# Danio rerio matn1 Matrilin 1

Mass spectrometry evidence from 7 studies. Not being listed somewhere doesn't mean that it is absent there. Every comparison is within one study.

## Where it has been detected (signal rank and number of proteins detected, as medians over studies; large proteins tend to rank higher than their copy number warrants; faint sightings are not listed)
  larva — #170 of 3700 (2 studies, 28 to 310)
  eye — #180 of 1700 (2 studies, 130 to 230)
  embryo — #230 of 1500 (3 studies, 220 to 260)

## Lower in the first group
  eif2b3 knockout vs wild type, in deyolked whole zebrafish larvae: 1.9x (n=3)